# Polar metabolites in the vena cava of sedentary adult female F344 rats (HILIC positive mode)

Vena cava was collected from six-month-old female Fischer 344 rats that served as sedentary controls in an eight-week treadmill endurance training study. The controls stood daily on a stationary treadmill. The powdered tissue was extracted with an organic solvent mixture and analysed by hydrophilic interaction chromatography with positive-mode mass spectrometry, which favours polar compounds such as amino acids, acylcarnitines and choline-containing lipids.

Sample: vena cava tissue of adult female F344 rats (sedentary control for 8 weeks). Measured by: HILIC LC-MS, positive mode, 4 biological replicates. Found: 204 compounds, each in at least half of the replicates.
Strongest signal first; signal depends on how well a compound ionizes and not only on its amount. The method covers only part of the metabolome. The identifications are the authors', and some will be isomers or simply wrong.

Phosphocholine; PC 36:2; Leucine; Valine; Phenylalanine; Isoleucine; Carnitine; Tryptophan; CAR 2:0; Creatine; PE 38:4; SM 34:1;O2; Glycerophosphocholine; Taurine; Betaine; Tyrosine; PE P-38:5; PE P-36:5; PC O-36:5; Nicotinamide; Histamine.
LPC 16:0; PE 36:2; ADMA; PE P-38:6; beta-Alanine; SM with a 18:0 acyl chain; LPC 18:0; GABA; Choline; PE 36:4; PC 34:3; PE P-40:7; Adenosine; PE 40:6; PE P-36:3; PE P-38:7; PE 34:2; PE P-34:2; Inosine; PE 38:6; PC O-38:6.
Glutamine; Pantothenic acid; SDMA; PC 30:0; Cer 18:1;O2/24:1; SM 40:1;O2; LPC 20:3; SM 38:1;O2; PC P-38:7; CAR 16:0; LPC 18:2; CAR 18:1; Cer 18:1;O2/16:0; Acetylcholine; PE 34:0; SM 34:2;O2; SM with a 18:1 acyl chain; N-Acetylserotonin; Glutamic acid; PE P-34:3; Creatinine.
CAR 4:0; Arginine; LPC 18:1; Gamma-butyrobetaine; CAR 18:0; CAR 18:2; Cytidine; Proline; CAR 3:0; PC 32:2; Biliverdin; LPE 18:0; Lysine; Anserine; Sphingosine; Homoarginine; LPC 20:4; Proline betaine; PC O-34:3; Serotonin; LPE 18:1.
5'-Methylthioadenosine; CAR 14:0; Linoleoyl ethanolamide; Deoxycytidine; LPE 20:4; CAR 4:0;OH; Urocanic acid; Trigonelline; Glutathione; 1-Methylnicotinamide; N6,N6,N6-Trimethyllysine; Guanosine; Glutamyl-lysine; LPE 16:0; CAR 20:4; N-alpha-Acetylarginine; CAR 5:0; PC 34:4; CAR 14:1; Histidine; Sphinganine.
S-Adenosylhomocysteine; Alanine; Citrulline; LPC 18:3; Arachidoyl ethanolamide; Aspartic acid; Phytosphingosine; Thiamine; LPE 20:0; CAR 12:0; LPC 22:6; 5-Methylcytosine; Carnosine; CAR DC 3:0;Me; N-Lauroylglycine; Methionine; LPC 16:1; N1-Acetylspermidine; 5-Methylcytidine; N-Acetylleucine; 3-Methylhistidine.
LPE 22:6; Xanthine; Threonine; Asparagine; CAR 14:2; CAR 10:0; Hypotaurine; LPC P-18:1; N4-Acetylcytidine; Allantoin; S-Adenosylmethionine; CAR 8:0; Imidazoleacetic acid; CAR 18:1;OH; Dimethylglycine; Glycocholic acid; CAR 6:0; DG 34:1; Uric acid; Hydroxyproline; CAR 16:0;OH.
Ornithine; LPC 14:0; LPC 22:5; Serine; Glycine; LPE 18:3; N-Acetylaspartic acid; Putrescine; CAR 20:0; N-Acetylornithine; N1-Methyl-2-pyridone-5-carboxamide; Kynurenic acid; CAR 12:1; NMMA; LPC 20:5; 3-Guanidinopropionic acid; CAR 3:0;DC; LPE 18:2; LPC 24:0; Pipecolic acid; S-Methylcysteine S-oxide.
LPC 22:4; 1-Methyladenosine; Imidazolepropionic acid; Hippuric acid; Phenylacetylglycine; N-Acetylhistamine; N-Carbamoyl-beta-alanine; LPC 20:1; 7-Methylguanine; C-Glycosyltryptophan; CAR 5:1; 1-Methylhistamine; Cystine; Oleoyl glycine; Guanidoacetic acid; N-Acetylhistidine; Ala-Ala; N-Methylproline; 5-Hydroxytryptophol: detected in 3 of 4; N6-Acetyllysine; Pantothenol.
CAR 7:0; LPC P-16:1; 4-Guanidinobutanoic acid; Methionine sulfoxide; SM with a 14:0 acyl chain: detected in 2 of 4; N6,N6-Dimethyllysine; N6-Methyllysine; Acisoga; Methylimidazoleacetic acid; Pro-Gly; N-Acetylputrescine; Biopterin; Pseudouridine; Methylguanidine; Cadaverine: detected in 3 of 4.

Choline metabolites such as phosphocholine, glycerophosphocholine and phosphatidylcholines rank near the top, alongside branched-chain and aromatic amino acids, carnitine and acetylcarnitine. Signal intensities depend on how readily each compound ionizes, so the ranking is not a direct measure of concentration. The vein wall holds blood, so some metabolites will come partly from plasma and blood cells.